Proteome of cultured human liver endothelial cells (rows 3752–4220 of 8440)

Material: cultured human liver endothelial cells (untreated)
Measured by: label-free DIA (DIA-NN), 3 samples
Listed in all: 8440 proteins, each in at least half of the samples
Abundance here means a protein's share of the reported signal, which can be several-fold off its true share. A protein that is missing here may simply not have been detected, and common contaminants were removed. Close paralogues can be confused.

NUP37 – Nucleoporin Nup37	20 ppm
CCDC134 – Coiled-coil domain-containing protein 134	20 ppm
TBCC – Tubulin-specific chaperone C	20 ppm
PDCL3 – Phosducin-like protein 3	20 ppm
ZDHHC5 – Palmitoyltransferase ZDHHC5	20 ppm
TK2 – Thymidine kinase 2, mitochondrial	20 ppm
TSC2 – Tuberin	20 ppm
SLC38A2 – Sodium-coupled neutral amino acid symporter 2	20 ppm
AGPAT3 – 1-acyl-sn-glycerol-3-phosphate acyltransferase gamma	20 ppm
VPS36 – Vacuolar protein-sorting-associated protein 36	20 ppm
C19orf53 – Leydig cell tumor 10 kDa protein homolog	20 ppm
FBXL8 – F-box/LRR-repeat protein 8	20 ppm
TBK1 – Serine/threonine-protein kinase TBK1	20 ppm
STK11IP – Serine/threonine-protein kinase 11-interacting protein	20 ppm
GPAA1 – GPI-anchor transamidase component GPAA1	20 ppm
PLGRKT – Plasminogen receptor (KT)	20 ppm
EFNA1 – Ephrin-A1	20 ppm
TIMM8B – Mitochondrial import inner membrane translocase subunit Tim8 B	20 ppm
HYPK – Huntingtin-interacting protein K	20 ppm
CMTM3 – CKLF-like MARVEL transmembrane domain-containing protein 3	20 ppm
RIPK1 – Receptor-interacting serine/threonine-protein kinase 1	20 ppm
COG6 – Conserved oligomeric Golgi complex subunit 6	20 ppm
SRC – Proto-oncogene tyrosine-protein kinase Src	20 ppm
MAP4K5 – Mitogen-activated protein kinase kinase kinase kinase 5	20 ppm
STAMBP – STAM-binding protein	20 ppm
ARHGEF12 – Rho guanine nucleotide exchange factor 12	20 ppm
THBS2 – Thrombospondin-2	20 ppm, seen in 2 of 3
PLRG1 – Pleiotropic regulator 1	20 ppm
PAF1 – RNA polymerase II-associated factor 1 homolog	20 ppm
NMRK1 – Nicotinamide riboside kinase 1	20 ppm
FMC1 – Protein FMC1 homolog	20 ppm
ASH2L – Set1/Ash2 histone methyltransferase complex subunit ASH2	20 ppm
H1-1 – Histone H1.1	20 ppm
AMFR – E3 ubiquitin-protein ligase AMFR	20 ppm
LGALS3BP – Galectin-3-binding protein	20 ppm, seen in 2 of 3
DHX8 – ATP-dependent RNA helicase DHX8	20 ppm
MAIP1 – m-AAA protease-interacting protein 1, mitochondrial	20 ppm
ATP2C1 – Calcium-transporting ATPase type 2C member 1	20 ppm
FXN – Frataxin, mitochondrial	20 ppm
TFE3 – Transcription factor E3	20 ppm
LTBP2 – Latent-transforming growth factor beta-binding protein 2	20 ppm
NIFK – MKI67 FHA domain-interacting nucleolar phosphoprotein	20 ppm
SLC25A15 – Mitochondrial ornithine transporter 1	20 ppm
STEAP3 – Metalloreductase STEAP3	20 ppm
KCTD5 – BTB/POZ domain-containing protein KCTD5	20 ppm
AK9 – Adenylate kinase 9	20 ppm, seen in 2 of 3
RNF14 – E3 ubiquitin-protein ligase RNF14	20 ppm
VPS53 – Vacuolar protein sorting-associated protein 53 homolog	20 ppm
LSG1 – Large subunit GTPase 1 homolog	20 ppm
ITSN2 – Intersectin-2	20 ppm
ERGIC2 – Endoplasmic reticulum-Golgi intermediate compartment protein 2	20 ppm
NELFB – Negative elongation factor B	20 ppm
CDH2 – Cadherin-2	20 ppm
MED15 – Mediator of RNA polymerase II transcription subunit 15	20 ppm
TBRG4 – FAST kinase domain-containing protein 4	20 ppm
MRPS5 – Small ribosomal subunit protein uS5m	20 ppm
HIVEP2 – Transcription factor HIVEP2	20 ppm
BNIP2 – BCL2/adenovirus E1B 19 kDa protein-interacting protein 2	20 ppm
PARP12 – Protein mono-ADP-ribosyltransferase PARP12	20 ppm
TOR1B – Torsin-1B	20 ppm
XAB2 – Pre-mRNA-splicing factor SYF1	20 ppm
NOC4L – Nucleolar complex protein 4 homolog	20 ppm
FNBP1 – Formin-binding protein 1	20 ppm
SHE – SH2 domain-containing adapter protein E	20 ppm
SHTN1 – Shootin-1	20 ppm
NDUFAF3 – NADH dehydrogenase [ubiquinone] 1 alpha subcomplex assembly factor 3	20 ppm
FNTB – Protein farnesyltransferase subunit beta	20 ppm
SLC66A3 – Solute carrier family 66 member 3	20 ppm
GHDC – GH3 domain-containing protein	20 ppm
ZC3HC1 – Zinc finger C3HC-type protein 1	20 ppm
UBE3A – Ubiquitin-protein ligase E3A	20 ppm
MAPK8 – Mitogen-activated protein kinase 8	20 ppm
CHD1L – Chromodomain-helicase-DNA-binding protein 1-like	20 ppm
CLCN7 – H(+)/Cl(-) exchange transporter 7	20 ppm
SERINC1 – Serine incorporator 1	20 ppm
TCAF1 – TRPM8 channel-associated factor 1	20 ppm
ERCC2 – General transcription and DNA repair factor IIH helicase subunit XPD	20 ppm
SMYD3 – Histone-lysine N-methyltransferase SMYD3	20 ppm
AGO1 – Protein argonaute-1	20 ppm
DCHS1 – Protocadherin-16	20 ppm
SELENOK – Selenoprotein K	20 ppm
ABRAXAS2 – BRISC complex subunit Abraxas 2	20 ppm
KLHL4 – Kelch-like protein 4	20 ppm
SRPK2 – SRSF protein kinase 2	20 ppm
GABPA – GA-binding protein alpha chain	20 ppm
TMEM245 – Transmembrane protein 245	20 ppm
DENND4C – DENN domain-containing protein 4C	20 ppm
MINDY3 – Ubiquitin carboxyl-terminal hydrolase MINDY-3	20 ppm
RDH14 – Retinol dehydrogenase 14	20 ppm
SMAD4 – Mothers against decapentaplegic homolog 4	20 ppm
CHAMP1 – Chromosome alignment-maintaining phosphoprotein 1	20 ppm
RIGI – Antiviral innate immune response receptor RIG-I	19 ppm
KIDINS220 – Kinase D-interacting substrate of 220 kDa	19 ppm
GLT8D1 – Glycosyltransferase 8 domain-containing protein 1	19 ppm
ECSCR – Endothelial cell-specific chemotaxis regulator	19 ppm
TNS3 – Tensin-3	19 ppm
PITPNC1 – Cytoplasmic phosphatidylinositol transfer protein 1	19 ppm
SMG9 – Nonsense-mediated mRNA decay factor SMG9	19 ppm
NT5C – 5'(3')-deoxyribonucleotidase, cytosolic type	19 ppm
CRYZL1 – Quinone oxidoreductase-like protein 1	19 ppm
CARD8 – Caspase recruitment domain-containing protein 8	19 ppm
OSBPL3 – Oxysterol-binding protein-related protein 3	19 ppm
CALHM5 – Calcium homeostasis modulator protein 5	19 ppm
INPPL1 – Phosphatidylinositol 3,4,5-trisphosphate 5-phosphatase 2	19 ppm
LRP10 – Low-density lipoprotein receptor-related protein 10	19 ppm
CFH – Complement factor H	19 ppm
LRRC17 – Leucine-rich repeat-containing protein 17	19 ppm, seen in 2 of 3
MSRA – Mitochondrial peptide methionine sulfoxide reductase	19 ppm
YTHDC1 – YTH domain-containing protein 1	19 ppm
ARL2BP – ADP-ribosylation factor-like protein 2-binding protein	19 ppm
YTHDC2 – 3'-5' RNA helicase YTHDC2	19 ppm
SCOC – Short coiled-coil protein	19 ppm
PKHD1L1 – Fibrocystin-L	19 ppm
RRP36 – Ribosomal RNA processing protein 36 homolog	19 ppm
GOLPH3 – Golgi phosphoprotein 3	19 ppm
PNKP – Bifunctional polynucleotide phosphatase/kinase	19 ppm
RBM26 – RNA-binding protein 26	19 ppm
EXOSC9 – Exosome complex component RRP45	19 ppm
BAIAP2 – BAR/IMD domain-containing adapter protein 2	19 ppm
PIK3R4 – Phosphoinositide 3-kinase regulatory subunit 4	19 ppm
NOLC1 – Nucleolar and coiled-body phosphoprotein 1	19 ppm
ACAD8 – Isobutyryl-CoA dehydrogenase, mitochondrial	19 ppm
ABCA3 – Phospholipid-transporting ATPase ABCA3	19 ppm
PPP1R13B – Apoptosis-stimulating of p53 protein 1	19 ppm
EXOSC7 – Exosome complex component RRP42	19 ppm
INPP5K – Inositol polyphosphate 5-phosphatase K	19 ppm
MCMBP – Mini-chromosome maintenance complex-binding protein	19 ppm
MRPL57 – Large ribosomal subunit protein mL63	19 ppm
MRPS9 – Small ribosomal subunit protein uS9m	19 ppm
ACOT8 – Acyl-coenzyme A thioesterase 8	19 ppm
SIPA1L3 – Signal-induced proliferation-associated 1-like protein 3	19 ppm
ERCC4 – DNA repair endonuclease XPF	19 ppm
COMMD4 – COMM domain-containing protein 4	19 ppm
STK25 – Serine/threonine-protein kinase 25	19 ppm
SRR – Serine racemase	19 ppm
ME3 – NADP-dependent malic enzyme, mitochondrial	19 ppm
POLR2H – DNA-directed RNA polymerases I, II, and III subunit RPABC3	19 ppm
CC2D1A – Coiled-coil and C2 domain-containing protein 1A	19 ppm
MRPL51 – Large ribosomal subunit protein mL51	19 ppm
RAB4B – Ras-related protein Rab-4B	19 ppm
NFYB – Nuclear transcription factor Y subunit beta	19 ppm
PPP1R11 – E3 ubiquitin-protein ligase PPP1R11	19 ppm
MSI2 – RNA-binding protein Musashi homolog 2	19 ppm
RAB12 – Ras-related protein Rab-12	19 ppm
CNOT10 – CCR4-NOT transcription complex subunit 10	19 ppm
CDK4 – Cyclin-dependent kinase 4	19 ppm
HEATR3 – HEAT repeat-containing protein 3	19 ppm
URB1 – Nucleolar pre-ribosomal-associated protein 1	19 ppm
TCF12 – Transcription factor 12	19 ppm
TRIM33 – E3 ubiquitin-protein ligase TRIM33	19 ppm
ELP1 – Elongator complex protein 1	19 ppm
B3GLCT – Beta-1,3-glucosyltransferase	19 ppm
STX6 – Syntaxin-6	19 ppm
STK38 – Serine/threonine-protein kinase 38	19 ppm
FAM43A – Protein FAM43A	19 ppm
NOP53 – Ribosome biogenesis protein NOP53	19 ppm
MYO1F/MYO1E – Unconventional myosin-If	19 ppm
PPP4R2 – Serine/threonine-protein phosphatase 4 regulatory subunit 2	19 ppm
TPRG1L – Tumor protein p63-regulated gene 1-like protein	19 ppm
MCM4 – DNA replication licensing factor MCM4	19 ppm
PAAF1 – Proteasomal ATPase-associated factor 1	19 ppm
SLC11A2 – Natural resistance-associated macrophage protein 2	19 ppm
UBTD1 – Ubiquitin domain-containing protein 1	19 ppm
PRKAB1 – 5'-AMP-activated protein kinase subunit beta-1	19 ppm
ELOVL1 – Very long chain fatty acid elongase 1	19 ppm
CFI – Complement factor I	19 ppm
CD99L2 – CD99 antigen-like protein 2	19 ppm
LHFPL2 – LHFPL tetraspan subfamily member 2 protein	19 ppm
MVB12A – Multivesicular body subunit 12A	19 ppm
PDHX – Pyruvate dehydrogenase protein X component, mitochondrial	19 ppm
LTBP3 – Latent-transforming growth factor beta-binding protein 3	19 ppm
CALCOCO2 – Calcium-binding and coiled-coil domain-containing protein 2	19 ppm
TRIM5 – Tripartite motif-containing protein 5	19 ppm
NAA20 – N-alpha-acetyltransferase 20	19 ppm
IRAK4 – Interleukin-1 receptor-associated kinase 4	19 ppm
TRAPPC8 – Trafficking protein particle complex subunit 8	19 ppm
FKBP1B – Peptidyl-prolyl cis-trans isomerase FKBP1B	19 ppm
IPO8 – Importin-8	19 ppm
CDC42BPA – Serine/threonine-protein kinase MRCK alpha	19 ppm
MAGI1 – Membrane-associated guanylate kinase, WW and PDZ domain-containing protein 1	19 ppm
STK39 – STE20/SPS1-related proline-alanine-rich protein kinase	19 ppm
CHPF2 – Chondroitin sulfate glucuronyltransferase	19 ppm
TNFAIP8L3 – Tumor necrosis factor alpha-induced protein 8-like protein 3	19 ppm
ARHGEF6 – Rho guanine nucleotide exchange factor 6	19 ppm
SHROOM2 – Protein Shroom2	19 ppm
CHURC1 – Protein Churchill	19 ppm
QPCTL – Glutaminyl-peptide cyclotransferase-like protein	19 ppm
NAPRT – Nicotinate phosphoribosyltransferase	19 ppm
SYVN1 – E3 ubiquitin-protein ligase synoviolin	19 ppm
TBC1D5 – TBC1 domain family member 5	19 ppm
GSK3A – Glycogen synthase kinase-3 alpha	19 ppm
TTC28 – Tetratricopeptide repeat protein 28	19 ppm
YEATS2 – YEATS domain-containing protein 2	19 ppm
GALT – Galactose-1-phosphate uridylyltransferase	18 ppm
ARMC1 – Armadillo repeat-containing protein 1	18 ppm
SPOCK1 – Testican-1	18 ppm
TTC21B – Tetratricopeptide repeat protein 21B	18 ppm
KEAP1 – Kelch-like ECH-associated protein 1	18 ppm
CUTC – Copper homeostasis protein cutC homolog	18 ppm
LLPH – Protein LLP homolog	18 ppm
TXNRD2 – Thioredoxin reductase 2, mitochondrial	18 ppm
PPHLN1 – Periphilin-1	18 ppm
CLPB – Mitochondrial disaggregase	18 ppm
XPO4 – Exportin-4	18 ppm
ZFYVE19 – Abscission/NoCut checkpoint regulator	18 ppm
SURF6 – Surfeit locus protein 6	18 ppm
DDX50 – ATP-dependent RNA helicase DDX50	18 ppm
TCEAL1 – Transcription elongation factor A protein-like 1	18 ppm
NARF – Nuclear prelamin A recognition factor	18 ppm
HAX1 – HCLS1-associated protein X-1	18 ppm
RECK – Reversion-inducing cysteine-rich protein with Kazal motifs	18 ppm
HSPA2 – Heat shock-related 70 kDa protein 2	18 ppm
NEXN – Nexilin	18 ppm
EIF1 – Eukaryotic translation initiation factor 1	18 ppm
SCARF1 – Scavenger receptor class F member 1	18 ppm
ADNP – Activity-dependent neuroprotector homeobox protein	18 ppm
CHCHD4 – Mitochondrial intermembrane space import and assembly protein 40	18 ppm
RRP15 – RRP15-like protein	18 ppm
TAP2 – Antigen peptide transporter 2	18 ppm
CYBRD1 – Plasma membrane ascorbate-dependent reductase CYBRD1	18 ppm
PTPRM – Receptor-type tyrosine-protein phosphatase mu	18 ppm
SMARCE1 – SWI/SNF-related matrix-associated actin-dependent regulator of chromatin subfamily E member 1	18 ppm
ARHGAP35 – Rho GTPase-activating protein 35	18 ppm
HBS1L – HBS1-like protein	18 ppm
ZNF346 – Zinc finger protein 346	18 ppm
C1D – Nuclear nucleic acid-binding protein C1D	18 ppm
TMTC3 – Protein O-mannosyl-transferase TMTC3	18 ppm
MCM6 – DNA replication licensing factor MCM6	18 ppm
SNX29 – Sorting nexin-29	18 ppm
RBMS3 – RNA-binding motif, single-stranded-interacting protein 3	18 ppm
RPP38 – Ribonuclease P protein subunit p38	18 ppm
GGPS1 – Geranylgeranyl pyrophosphate synthase	18 ppm
CHD2 – Chromodomain-helicase-DNA-binding protein 2	18 ppm
SMG8 – Nonsense-mediated mRNA decay factor SMG8	18 ppm
FITM2 – Acyl-coenzyme A diphosphatase FITM2	18 ppm
SELENOT – Thioredoxin reductase-like selenoprotein T	18 ppm
MIDEAS – Mitotic deacetylase-associated SANT domain protein	18 ppm
FADD – FAS-associated death domain protein	18 ppm
PHAX – Phosphorylated adapter RNA export protein	18 ppm
ALDH1L1/ALDH1L2 – Cytosolic 10-formyltetrahydrofolate dehydrogenase	18 ppm
TCF4 – Transcription factor 4	18 ppm
LPXN – Leupaxin	18 ppm
FMR1 – Fragile X messenger ribonucleoprotein 1	18 ppm
ADGRL2 – Adhesion G protein-coupled receptor L2	18 ppm
NDST1 – Bifunctional heparan sulfate N-deacetylase/N-sulfotransferase 1	18 ppm
ALG11 – GDP-Man:Man(3)GlcNAc(2)-PP-Dol alpha-1,2-mannosyltransferase	18 ppm
TUBGCP4 – Gamma-tubulin complex component 4	18 ppm
PIP4K2B – Phosphatidylinositol 5-phosphate 4-kinase type-2 beta	18 ppm
BTD – Biotinidase	18 ppm
ARHGAP31 – Rho GTPase-activating protein 31	18 ppm
PLA2G4A – Cytosolic phospholipase A2	18 ppm
RBM27 – RNA-binding protein 27	18 ppm
PPIL4 – Peptidyl-prolyl cis-trans isomerase-like 4	18 ppm
GOLGA1 – Golgin subfamily A member 1	18 ppm
VPS8 – Vacuolar protein sorting-associated protein 8 homolog	18 ppm
WASHC2A/WASHC2C – WASH complex subunit 2A	18 ppm
RBCK1 – RanBP-type and C3HC4-type zinc finger-containing protein 1	18 ppm
PPIP5K2 – Inositol hexakisphosphate and diphosphoinositol-pentakisphosphate kinase 2	18 ppm
WDR70 – WD repeat-containing protein 70	18 ppm
RB1 – Retinoblastoma-associated protein	18 ppm
RPRD1A – Regulation of nuclear pre-mRNA domain-containing protein 1A	18 ppm
STAT5B – Signal transducer and activator of transcription 5B	18 ppm
COG5 – Conserved oligomeric Golgi complex subunit 5	18 ppm
AARS2 – Alanine--tRNA ligase, mitochondrial	18 ppm
PPP2R5C – Serine/threonine-protein phosphatase 2A 56 kDa regulatory subunit gamma isoform	18 ppm
MRPL2 – Large ribosomal subunit protein uL2m	18 ppm
RFC5 – Replication factor C subunit 5	18 ppm
NEDD4 – E3 ubiquitin-protein ligase NEDD4	18 ppm
WDR26 – WD repeat-containing protein 26	18 ppm
MAP3K3 – Mitogen-activated protein kinase kinase kinase 3	18 ppm
RPAP3 – RNA polymerase II-associated protein 3	18 ppm
TATDN1 – Deoxyribonuclease TATDN1	18 ppm
FAM171A2 – Protein FAM171A2	18 ppm
COQ9 – Ubiquinone biosynthesis protein COQ9, mitochondrial	18 ppm
PUS1 – Pseudouridylate synthase 1 homolog	18 ppm
TMOD2 – Tropomodulin-2	18 ppm
USE1 – Vesicle transport protein USE1	18 ppm
CERCAM – Inactive glycosyltransferase 25 family member 3	18 ppm
STC1 – Stanniocalcin-1	18 ppm
RNGTT – mRNA-capping enzyme	18 ppm
BCL7C – B-cell CLL/lymphoma 7 protein family member C	18 ppm
AQR – RNA helicase aquarius	18 ppm
XRCC4 – DNA repair protein XRCC4	18 ppm
TOX2 – TOX high mobility group box family member 2	18 ppm
TRIAP1 – TP53-regulated inhibitor of apoptosis 1	18 ppm
ATP11C – Phospholipid-transporting ATPase IG	18 ppm
MECP2 – Methyl-CpG-binding protein 2	18 ppm
LYAR – Cell growth-regulating nucleolar protein	18 ppm
PPP1R10 – Serine/threonine-protein phosphatase 1 regulatory subunit 10	18 ppm
CSNK1E – Casein kinase I isoform epsilon	18 ppm
RICTOR – Rapamycin-insensitive companion of mTOR	18 ppm
VPS39 – Vam6/Vps39-like protein	18 ppm
EIF4EBP1 – Eukaryotic translation initiation factor 4E-binding protein 1	18 ppm
FARP1 – FERM, ARHGEF and pleckstrin domain-containing protein 1	18 ppm
CPSF4 – Cleavage and polyadenylation specificity factor subunit 4	18 ppm
TSPAN15 – Tetraspanin-15	18 ppm
C19orf25 – UPF0449 protein C19orf25	18 ppm
EHHADH – Peroxisomal bifunctional enzyme	18 ppm
UBA7 – Ubiquitin-like modifier-activating enzyme 7	18 ppm
RASA3 – Ras GTPase-activating protein 3	18 ppm
PDE6D – Retinal rod rhodopsin-sensitive cGMP 3',5'-cyclic phosphodiesterase subunit delta	18 ppm
MINK1 – Misshapen-like kinase 1	18 ppm
MFAP1 – Microfibrillar-associated protein 1	18 ppm
RWDD4 – RWD domain-containing protein 4	18 ppm
TNIK – TRAF2 and NCK-interacting protein kinase	18 ppm
TELO2 – Telomere length regulation protein TEL2 homolog	18 ppm
THOC5 – THO complex subunit 5	18 ppm
BAD – Bcl2-associated agonist of cell death	18 ppm
MEF2D – Myocyte-specific enhancer factor 2D	18 ppm
STAT2 – Signal transducer and activator of transcription 2	18 ppm
BCS1L – Mitochondrial chaperone BCS1	18 ppm
ZNF512 – Zinc finger protein 512	17 ppm
ART4 – Ecto-ADP-ribosyltransferase 4	17 ppm
ZCCHC8 – Zinc finger CCHC domain-containing protein 8	17 ppm
NELFA – Negative elongation factor A	17 ppm
SRRM1 – Serine/arginine repetitive matrix protein 1	17 ppm
SUN1 – SUN domain-containing protein 1	17 ppm
MCM2 – DNA replication licensing factor MCM2	17 ppm
SPAG7 – Sperm-associated antigen 7	17 ppm
SGPL1 – Sphingosine-1-phosphate lyase 1	17 ppm
RPIA – Ribose-5-phosphate isomerase	17 ppm
ARB2A – Cotranscriptional regulator ARB2A	17 ppm
KDM1A – Lysine-specific histone demethylase 1A	17 ppm
COMMD6 – COMM domain-containing protein 6	17 ppm
SEH1L – Nucleoporin SEH1	17 ppm
DIP2B – Disco-interacting protein 2 homolog B	17 ppm
LTN1 – E3 ubiquitin-protein ligase listerin	17 ppm
PTPN9 – Tyrosine-protein phosphatase non-receptor type 9	17 ppm
CNOT11 – CCR4-NOT transcription complex subunit 11	17 ppm
TBC1D10B – TBC1 domain family member 10B	17 ppm
JMJD6 – Bifunctional arginine demethylase and lysyl-hydroxylase JMJD6	17 ppm
SMC2 – Structural maintenance of chromosomes protein 2	17 ppm
ITGA10 – Integrin alpha-10	17 ppm
ATRN – Attractin	17 ppm
SLC4A1AP – Kanadaptin	17 ppm
SHPK – Sedoheptulokinase	17 ppm
RIDA – 2-iminobutanoate/2-iminopropanoate deaminase	17 ppm
RING1 – E3 ubiquitin-protein ligase RING1	17 ppm
YY1 – Transcriptional repressor protein YY1	17 ppm
UVRAG – UV radiation resistance-associated gene protein	17 ppm
GNL2 – Nucleolar GTP-binding protein 2	17 ppm
SSH3 – Protein phosphatase Slingshot homolog 3	17 ppm
NME7 – Nucleoside diphosphate kinase homolog 7	17 ppm
RASAL3 – RAS protein activator like-3	17 ppm
GGA3 – ADP-ribosylation factor-binding protein GGA3	17 ppm
ACVRL1 – Activin receptor type-1-like	17 ppm
HTATIP2 – Protein HTATIP2	17 ppm
PPAN – Suppressor of SWI4 1 homolog	17 ppm
C15orf40 – UPF0235 protein C15orf40	17 ppm
DPCD – Protein DPCD	17 ppm
CCND1 – G1/S-specific cyclin-D1	17 ppm
CYFIP2 – Cytoplasmic FMR1-interacting protein 2	17 ppm
TBL1XR1 – F-box-like/WD repeat-containing protein TBL1XR1	17 ppm
CHCHD1 – Small ribosomal subunit protein mS37	17 ppm
UQCR10 – Cytochrome b-c1 complex subunit 9	17 ppm
HECW2 – E3 ubiquitin-protein ligase HECW2	17 ppm
NCOA6 – Nuclear receptor coactivator 6	17 ppm
RGS10 – Regulator of G-protein signaling 10	17 ppm
KLHDC8B – Kelch domain-containing protein 8B	17 ppm
BMP1 – Bone morphogenetic protein 1	17 ppm
SMARCC1 – SWI/SNF complex subunit SMARCC1	17 ppm
PEX19 – Peroxisomal biogenesis factor 19	17 ppm
GON7 – EKC/KEOPS complex subunit GON7	17 ppm
MRC1 – Macrophage mannose receptor 1	17 ppm
TBC1D24 – TBC1 domain family member 24	17 ppm
NOL11 – Nucleolar protein 11	17 ppm
HSPBP1 – Hsp70-binding protein 1	17 ppm
TPST2 – Protein-tyrosine sulfotransferase 2	17 ppm
SLC49A4 – Solute carrier family 49 member 4	17 ppm
CDC23 – Cell division cycle protein 23 homolog	17 ppm
EXOG – Nuclease EXOG, mitochondrial	17 ppm
ABCC4 – ATP-binding cassette sub-family C member 4	17 ppm
ARHGEF15 – Rho guanine nucleotide exchange factor 15	17 ppm
COA7 – Cytochrome c oxidase assembly factor 7	17 ppm
PANK4 – 4'-phosphopantetheine phosphatase	17 ppm
MRPS31 – Small ribosomal subunit protein mS31	17 ppm
CCDC92 – Coiled-coil domain-containing protein 92	17 ppm
RRP1B – Ribosomal RNA processing protein 1 homolog B	17 ppm
COX19 – Cytochrome c oxidase assembly protein COX19	17 ppm
HLA-E – HLA class I histocompatibility antigen, alpha chain E	17 ppm
SUPT5H – Transcription elongation factor SPT5	17 ppm
RBM28 – RNA-binding protein 28	17 ppm
CGGBP1 – CGG triplet repeat-binding protein 1	17 ppm
INTS13 – Integrator complex subunit 13	17 ppm
BLOC1S4 – Biogenesis of lysosome-related organelles complex 1 subunit 4	17 ppm
CTDP1 – RNA polymerase II subunit A C-terminal domain phosphatase	17 ppm
YY2/YY1 – Transcription factor YY2	17 ppm
SMC4 – Structural maintenance of chromosomes protein 4	17 ppm
CAMSAP2 – Calmodulin-regulated spectrin-associated protein 2	17 ppm
CLN6 – Ceroid-lipofuscinosis neuronal protein 6	17 ppm
USP48 – Ubiquitin carboxyl-terminal hydrolase 48	17 ppm
AAGAB – Alpha- and gamma-adaptin-binding protein p34	17 ppm
RRP8 – Ribosomal RNA-processing protein 8	17 ppm
BRI3 – Membrane protein BRI3	17 ppm
MECR – Enoyl-[acyl-carrier-protein] reductase, mitochondrial	17 ppm
ACSF3 – Malonate--CoA ligase ACSF3, mitochondrial	17 ppm
CELF2 – CUGBP Elav-like family member 2	17 ppm
MAP2K6 – Dual specificity mitogen-activated protein kinase kinase 6	17 ppm
MAD1L1 – Mitotic spindle assembly checkpoint protein MAD1	17 ppm
AFG2A – ATPase family gene 2 protein homolog A	17 ppm
NUMBL – Numb-like protein	17 ppm
DOCK5 – Dedicator of cytokinesis protein 5	17 ppm
PACS2 – Phosphofurin acidic cluster sorting protein 2	17 ppm
PDS5B – Sister chromatid cohesion protein PDS5 homolog B	17 ppm
BORCS6 – BLOC-1-related complex subunit 6	17 ppm
PPP1R21 – Protein phosphatase 1 regulatory subunit 21	17 ppm
PTPRF – Receptor-type tyrosine-protein phosphatase F	17 ppm
LRRC8D – Volume-regulated anion channel subunit LRRC8D	17 ppm
PTP4A1 – Protein tyrosine phosphatase type IVA 1	17 ppm
DUS3L – tRNA-dihydrouridine(47) synthase [NAD(P)(+)]-like	17 ppm
PPM1B – Protein phosphatase 1B	17 ppm
FDFT1 – Squalene synthase	17 ppm
AKAP8 – A-kinase anchor protein 8	17 ppm
BAG2 – BAG family molecular chaperone regulator 2	17 ppm
MIA2 – Melanoma inhibitory activity protein 2	17 ppm
TCP11L1 – T-complex protein 11-like protein 1	17 ppm
TSC22D1 – TSC22 domain family protein 1	17 ppm
MDP1 – Magnesium-dependent phosphatase 1	17 ppm
GOLM1 – Golgi membrane protein 1	17 ppm
WDR75 – WD repeat-containing protein 75	17 ppm
PPP1R9B – Neurabin-2	17 ppm
ACSF2 – Medium-chain acyl-CoA ligase ACSF2, mitochondrial	17 ppm
PPIG – Peptidyl-prolyl cis-trans isomerase G	17 ppm
DHRS4L2/DHRS4 – Dehydrogenase/reductase SDR family member 4-like 2	17 ppm
RTF2 – Replication termination factor 2	17 ppm
HID1 – Protein HID1	17 ppm
RIT1 – GTP-binding protein Rit1	17 ppm
FYN – Tyrosine-protein kinase Fyn	16 ppm
PTRH1 – Peptidyl-tRNA hydrolase	16 ppm
HTT – Huntingtin	16 ppm
FUT8 – Alpha-(1,6)-fucosyltransferase	16 ppm
TMCC3 – Transmembrane and coiled-coil domain protein 3	16 ppm
MTARC2 – Mitochondrial amidoxime reducing component 2	16 ppm
FADS2 – Acyl-CoA 6-desaturase	16 ppm
ABI2 – Abl interactor 2	16 ppm
CMC2 – COX assembly mitochondrial protein 2 homolog	16 ppm
SLC9A1 – Sodium/hydrogen exchanger 1	16 ppm
GOLGA5 – Golgin subfamily A member 5	16 ppm
ELP3 – Elongator complex protein 3	16 ppm
SCO2 – Protein SCO2 homolog, mitochondrial	16 ppm
RANBP9 – Ran-binding protein 9	16 ppm
CRTC1 – CREB-regulated transcription coactivator 1	16 ppm
ARID1A – AT-rich interactive domain-containing protein 1A	16 ppm
PCNT – Pericentrin	16 ppm
MVK – Mevalonate kinase	16 ppm
SDHD – Succinate dehydrogenase [ubiquinone] cytochrome b small subunit, mitochondrial	16 ppm
TRNT1 – CCA tRNA nucleotidyltransferase 1, mitochondrial	16 ppm
AMDHD2 – N-acetylglucosamine-6-phosphate deacetylase	16 ppm
TRIM26 – Tripartite motif-containing protein 26	16 ppm
SYNE1 – Nesprin-1	16 ppm
BLOC1S1 – Biogenesis of lysosome-related organelles complex 1 subunit 1	16 ppm
COG4 – Conserved oligomeric Golgi complex subunit 4	16 ppm
EVI5 – Ecotropic viral integration site 5 protein homolog	16 ppm
TVP23B – Golgi apparatus membrane protein TVP23 homolog B	16 ppm
SMG1 – Serine/threonine-protein kinase SMG1	16 ppm
RAB11FIP1 – Rab11 family-interacting protein 1	16 ppm
SEPHS2 – Selenide, water dikinase 2	16 ppm
RNF114 – E3 ubiquitin-protein ligase RNF114	16 ppm
NFKBIA – NF-kappa-B inhibitor alpha	16 ppm
SLC27A1 – Long-chain fatty acid transport protein 1	16 ppm
CTSO – Cathepsin O	16 ppm
HMCN1 – Hemicentin-1	16 ppm
TMUB1 – Transmembrane and ubiquitin-like domain-containing protein 1	16 ppm
TMPO – Lamina-associated polypeptide 2, isoform alpha	16 ppm
NAV1 – Neuron navigator 1	16 ppm
TBC1D23 – TBC1 domain family member 23	16 ppm
NAA35 – N-alpha-acetyltransferase 35, NatC auxiliary subunit	16 ppm
GALK2 – N-acetylgalactosamine kinase	16 ppm
Mgu – Uroporphyrinogen-III synthase	16 ppm